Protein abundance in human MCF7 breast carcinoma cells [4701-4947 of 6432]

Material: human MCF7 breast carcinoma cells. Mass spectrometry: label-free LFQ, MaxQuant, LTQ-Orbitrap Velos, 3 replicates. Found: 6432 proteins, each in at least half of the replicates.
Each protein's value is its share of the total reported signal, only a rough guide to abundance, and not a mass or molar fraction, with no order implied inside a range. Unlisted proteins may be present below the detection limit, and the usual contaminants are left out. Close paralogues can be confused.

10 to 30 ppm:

| Symbol | Description |
| --- | --- |
| ABRAXAS1 | BRCA1-A complex subunit Abraxas 1 |
| ACOT13 | Acyl-coenzyme A thioesterase 13 |
| ACTR3B | Actin-related protein 3B |
| ADAT1 | tRNA-specific adenosine deaminase 1 |
| ALKBH2 | DNA oxidative demethylase ALKBH2 |
| ANKRD11 | Ankyrin repeat domain-containing protein 11 |
| ANKS1A | Ankyrin repeat and SAM domain-containing protein 1A |
| AREG | Amphiregulin |
| ARL6 | ADP-ribosylation factor-like protein 6 |
| ARVCF | Splicing regulator ARVCF |
| ASPHD1 | Aspartate beta-hydroxylase domain-containing protein 1 |
| ATP11B | Phospholipid-transporting ATPase IF |
| ATP8B1 | Phospholipid-transporting ATPase IC |
| B4DRA4 | Protein CUSTOS |
| BLOC1S1 | Biogenesis of lysosome-related organelles complex 1 subunit 1 |
| BRD1 | Bromodomain-containing protein 1 |
| C2orf69 | Mitochondrial protein C2orf69 |
| C8orf33 | UPF0488 protein C8orf33 |
| CABIN1 | Calcineurin-binding protein cabin-1 |
| CAMKK2 | Calcium/calmodulin-dependent protein kinase kinase 2 |
| CASKIN2 | Caskin-2 |
| CCDC137 | Coiled-coil domain-containing protein 137 |
| CCM2 | Cerebral cavernous malformations 2 protein |
| CCNL1 | Cyclin-L1 |
| CDC42EP4 | Cdc42 effector protein 4 |
| CDCA2 | Cell division cycle-associated protein 2 |
| CDYL | Chromodomain Y-like protein |
| CEMIP2 | Cell surface hyaluronidase CEMIP2 |
| CEP78 | Centrosomal protein of 78 kDa |
| CHEK1 | Serine/threonine-protein kinase Chk1 |
| CINP | Cyclin-dependent kinase 2-interacting protein |
| CKS1B | Cyclin-dependent kinases regulatory subunit 1 |
| CLOCK | Circadian locomoter output cycles protein kaput |
| COA3 | Cytochrome c oxidase assembly factor 3 homolog, mitochondrial |
| COBLL1 | Cordon-bleu protein-like 1 |
| COMMD6 | COMM domain-containing protein 6 |
| COQ8A | Atypical kinase COQ8A, mitochondrial |
| COX11 | Cytochrome c oxidase assembly protein COX11, mitochondrial |
| CREG1 | Protein CREG1 |
| CRK | Adapter molecule crk |
| CSNK1G1 | Casein kinase I isoform gamma-1 |
| CTBS | Di-N-acetylchitobiase |
| CXXC1 | CXXC-type zinc finger protein 1 |
| CYB5R4 | Cytochrome b5 reductase 4 |
| CYBA | Cytochrome b-245 light chain |
| CYTH1 | Cytohesin-1 |
| DCP1B | mRNA-decapping enzyme 1B |
| DCP2 | m7GpppN-mRNA hydrolase |
| DDAH1 | N(G),N(G)-dimethylarginine dimethylaminohydrolase 1 |
| DDAH2 | Putative hydrolase DDAH2 |
| DECR2 | Peroxisomal 2,4-dienoyl-CoA reductase [(3E)-enoyl-CoA-producing] |
| DHX35 | Probable ATP-dependent RNA helicase DHX35 |
| DKFZp434J046 | Uncharacterized protein DKFZp434J046 |
| DNAJC17 | DnaJ homolog subfamily C member 17 |
| DNAJC21 | DnaJ homolog subfamily C member 21 |
| DROSHA | Ribonuclease 3 |
| DTNA | Dystrobrevin alpha |
| EGLN1 | Egl nine homolog 1 |
| EIF1AD | Probable RNA-binding protein EIF1AD |
| EIF2AK4 | eIF-2-alpha kinase GCN2 |
| EIF4EBP1 | Eukaryotic translation initiation factor 4E-binding protein 1 |
| ELMO2 | Engulfment and cell motility protein 2 |
| ENTPD5 | Nucleoside diphosphate phosphatase ENTPD5 |
| ERCC5 | DNA excision repair protein ERCC-5 |
| ESRRA | Steroid hormone receptor ERR1 |
| EXOSC4 | Exosome complex component RRP41 |
| FAM234A | Protein FAM234A |
| FAM50B | Protein FAM50B |
| FANCA | Fanconi anemia group A protein |
| FANCG | Fanconi anemia group G protein |
| FBXW8 | F-box/WD repeat-containing protein 8 |
| FKBP14 | Peptidyl-prolyl cis-trans isomerase FKBP14 |
| FNBP1L | Formin-binding protein 1-like |
| FNTA | Protein farnesyltransferase/geranylgeranyltransferase type-1 subunit alpha |
| GFER | FAD-linked sulfhydryl oxidase ALR |
| GHITM | Growth hormone-inducible transmembrane protein |
| GIGYF1 | GRB10-interacting GYF protein 1 |
| GMFB | Glia maturation factor beta |
| GUF1 | Translation factor GUF1, mitochondrial |
| HDAC7 | Histone deacetylase 7 |
| HDHD2 | Haloacid dehalogenase-like hydrolase domain-containing protein 2 |
| HIRIP3 | HIRA-interacting protein 3 |
| HMGCL | Hydroxymethylglutaryl-CoA lyase, mitochondrial |
| HOMER1 | Homer protein homolog 1 |
| HOMER3 | Homer protein homolog 3 |
| HS1BP3 | HCLS1-binding protein 3 |
| ICA1 | Islet cell autoantigen 1 |
| IFI35 | Interferon-induced 35 kDa protein |
| INCENP | Inner centromere protein |
| INPP5D | Phosphatidylinositol 3,4,5-trisphosphate 5-phosphatase 1 |
| IQSEC1 | IQ motif and SEC7 domain-containing protein 1 |
| KDELR1 | ER lumen protein-retaining receptor 1 |
| KDM2B | Lysine-specific demethylase 2B |
| KHK | Ketohexokinase |
| KIFAP3 | Kinesin-associated protein 3 |
| KLHL22 | Kelch-like protein 22 |
| LAPTM4A | Lysosomal-associated transmembrane protein 4A |
| LIN9 | Protein lin-9 homolog |
| LRCH1 | Leucine-rich repeat and calponin homology domain-containing protein 1 |
| LRCH4 | Leucine-rich repeat and calponin homology domain-containing protein 4 |
| LRP10 | Low-density lipoprotein receptor-related protein 10 |
| LRRC8C | Volume-regulated anion channel subunit LRRC8C |
| LSM3 | U6 snRNA-associated Sm-like protein LSm3 |
| MAGI3 | Membrane-associated guanylate kinase, WW and PDZ domain-containing protein 3 |
| MARCHF6 | E3 ubiquitin-protein ligase MARCHF6 |
| MBLAC2 | Acyl-coenzyme A thioesterase MBLAC2 |
| MCRS1 | Microspherule protein 1 |
| MCUR1 | Mitochondrial calcium uniporter regulator 1 |
| MED16 | Mediator of RNA polymerase II transcription subunit 16 |
| MED28 | Mediator of RNA polymerase II transcription subunit 28 |
| METTL14 | N(6)-adenosine-methyltransferase non-catalytic subunit METTL14 |
| METTL17 | Ribosome assembly protein METTL17, mitochondrial |
| MFSD10 | Major facilitator superfamily domain-containing protein 10 |
| MGAT4B | Alpha-1,3-mannosyl-glycoprotein 4-beta-N-acetylglucosaminyltransferase B |
| MICAL3 | [F-actin]-monooxygenase MICAL3 |
| MND1 | Meiotic nuclear division protein 1 homolog |
| MREG | Melanoregulin |
| MRPL18 | Large ribosomal subunit protein uL18m |
| MRPL32 | Large ribosomal subunit protein bL32m |
| MRPS26 | Small ribosomal subunit protein mS26 |
| MTFR1 | Mitochondrial fission regulator 1 |
| MTM1 | Myotubularin |
| MTRR | Methionine synthase reductase |
| N4BP3 | NEDD4-binding protein 3 |
| NAT1 | Arylamine N-acetyltransferase 1 |
| NCOA6 | Nuclear receptor coactivator 6 |
| NDE1 | Nuclear distribution protein nudE homolog 1 |
| NDUFA3 | NADH dehydrogenase [ubiquinone] 1 alpha subcomplex subunit 3 |
| NEPRO | Nucleolus and neural progenitor protein |
| NFATC2IP | NFATC2-interacting protein |
| NFKBIB | NF-kappa-B inhibitor beta |
| NFXL1 | NF-X1-type zinc finger protein NFXL1 |
| NHSL3 | NHS-like protein 3 |
| NIN | Ninein |
| NISCH | Nischarin |
| NIT1 | Deaminated glutathione amidase |
| NPC2 | NPC intracellular cholesterol transporter 2 |
| NPRL3 | GATOR1 complex protein NPRL3 |
| NQO2 | Ribosyldihydronicotinamide dehydrogenase [quinone] |
| NRDE2 | Nuclear exosome regulator NRDE2 |
| NRM | Nurim |
| NTHL1 | Endonuclease III-like protein 1 |
| OPLAH | 5-oxoprolinase |
| PATZ1 | POZ-, AT hook-, and zinc finger-containing protein 1 |
| PAXIP1 | PAX-interacting protein 1 |
| PCLAF | PCNA-associated factor |
| PDK3 | [Pyruvate dehydrogenase (acetyl-transferring)] kinase isozyme 3, mitochondrial |
| PDXP | Chronophin |
| PIAS1 | E3 SUMO-protein ligase PIAS1 |
| PIAS4 | E3 SUMO-protein ligase PIAS4 |
| PIGX | GPI alpha-1,4-mannosyltransferase I, stabilizing subunit |
| PIK3R1 | Phosphatidylinositol 3-kinase regulatory subunit alpha |
| PIK3R2 | Phosphatidylinositol 3-kinase regulatory subunit beta |
| PITHD1 | PITH domain-containing protein 1 |
| PLCB4 | 1-phosphatidylinositol 4,5-bisphosphate phosphodiesterase beta-4 |
| POLD3 | DNA polymerase delta subunit 3 |
| POLG2 | DNA polymerase subunit gamma-2 |
| POLR3GL | DNA-directed RNA polymerase III subunit RPC7-like |
| PPCDC | Phosphopantothenoylcysteine decarboxylase |
| PPHLN1 | Periphilin-1 |
| PPOX | Protoporphyrinogen oxidase |
| PRELID3B | PRELI domain containing protein 3B |
| PRKAR2B | cAMP-dependent protein kinase type II-beta regulatory subunit |
| PTP4A2 | Protein tyrosine phosphatase type IVA 2 |
| QSOX1 | Sulfhydryl oxidase 1 |
| R3HDM1 | R3H domain-containing protein 1 |
| RAB3A | Ras-related protein Rab-3A |
| RBKS | Ribokinase |
| RBPJ | Recombining binding protein suppressor of hairless |
| RC3H1 | Roquin-1 |
| RETSAT | All-trans-retinol 13,14-reductase |
| RIC8B | Chaperone Ric-8B |
| RLIG1 | RNA ligase 1 |
| RMI1 | RecQ-mediated genome instability protein 1 |
| RP5-1042K10.7-008 | Trinucleotide repeat containing 6B |
| RPAP1 | RNA polymerase II-associated protein 1 |
| RSBN1L | Lysine-specific demethylase RSBN1L |
| SCAMP4 | Secretory carrier-associated membrane protein 4 |
| SDHAF2 | Succinate dehydrogenase assembly factor 2, mitochondrial |
| SGSM3 | Small G protein signaling modulator 3 |
| SIPA1 | Signal-induced proliferation-associated protein 1 |
| SIRT1 | NAD-dependent protein deacetylase sirtuin-1 |
| SLC25A25 | Mitochondrial adenyl nucleotide antiporter SLC25A25 |
| SLC38A1 | Sodium-coupled neutral amino acid symporter 1 |
| SMC6 | Structural maintenance of chromosomes protein 6 |
| SMURF1 | E3 ubiquitin-protein ligase SMURF1 |
| SNAP23 | Synaptosomal-associated protein 23 |
| SNTA1 | Alpha-1-syntrophin |
| SNX14 | Sorting nexin-14 |
| SNX7 | Sorting nexin-7 |
| SORL1 | Sortilin-related receptor |
| SPAG5 | Sperm-associated antigen 5 |
| SPART | Spartin |
| SPEN | Msx2-interacting protein |
| SPINT1 | Kunitz-type protease inhibitor 1 |
| SPIRE1 | Protein spire homolog 1 |
| SPNS1 | Protein spinster homolog 1 |
| SPRYD7 | SPRY domain-containing protein 7 |
| SRXN1 | Sulfiredoxin-1 |
| ST3GAL1 | CMP-N-acetylneuraminate-beta-galactosamide-alpha-2,3-sialyltransferase 1 |
| STX7 | Syntaxin-7 |
| SYNJ1 | Synaptojanin-1 |
| SYNRG | Synergin gamma |
| TARS3 | Threonine--tRNA ligase 2, cytoplasmic |
| TCHP | Trichoplein keratin filament-binding protein |
| TCP11L1 | T-complex protein 11-like protein 1 |
| TDP1 | Tyrosyl-DNA phosphodiesterase 1 |
| TDRD7 | Tudor domain-containing protein 7 |
| TEFM | Transcription elongation factor, mitochondrial |
| TIMM10B | Mitochondrial import inner membrane translocase subunit Tim10 B |
| TMEM126A | Transmembrane protein 126A |
| TMEM256 | Transmembrane protein 256 |
| TMEM259 | Membralin |
| TMEM30A | Cell cycle control protein 50A |
| TMEM63B | Mechanosensitive cation channel TMEM63B |
| TMT1B | Thiol S-methyltransferase TMT1B |
| TMX4 | Thioredoxin-related transmembrane protein 4 |
| TNFRSF12A | Tumor necrosis factor receptor superfamily member 12A |
| TOE1 | Target of EGR1 protein 1 |
| TOM1L2 | TOM1-like protein 2 |
| TOPBP1 | DNA topoisomerase 2-binding protein 1 |
| TRAFD1 | TRAF-type zinc finger domain-containing protein 1 |
| TRAM2 | Translocating chain-associated membrane protein 2 |
| TRAPPC1 | Trafficking protein particle complex subunit 1 |
| TTC21B | Tetratricopeptide repeat protein 21B |
| TTL | Tubulin--tyrosine ligase |
| TUBA8 | Tubulin alpha-8 chain |
| TUBGCP4 | Gamma-tubulin complex component 4 |
| TXNDC15 | Thioredoxin domain-containing protein 15 |
| UBAC1 | Ubiquitin-associated domain-containing protein 1 |
| UBP1 | Upstream-binding protein 1 |
| UBR3 | E3 ubiquitin-protein ligase UBR3 |
| VEZT | Vezatin |
| WAC | WW domain-containing adapter protein with coiled-coil |
| WDFY3 | WD repeat and FYVE domain-containing protein 3 |
| WDR47 | WD repeat-containing protein 47 |
| WFS1 | Wolframin |
| WWC1 | Protein KIBRA |
| YAP1 | Transcriptional coactivator YAP1 |
| YIF1A | Protein YIF1A |
| YIPF5 | Protein YIPF5 |
| ZBTB7B | Zinc finger and BTB domain-containing protein 7B |
| ZCCHC17 | Zinc finger CCHC domain-containing protein 17 |
| ZMIZ1 | Zinc finger MIZ domain-containing protein 1 |
| ZNF121 | Zinc finger protein 121 |
| ZNF512B | Zinc finger protein 512B |
| ZNF593 | Zinc finger protein 593 |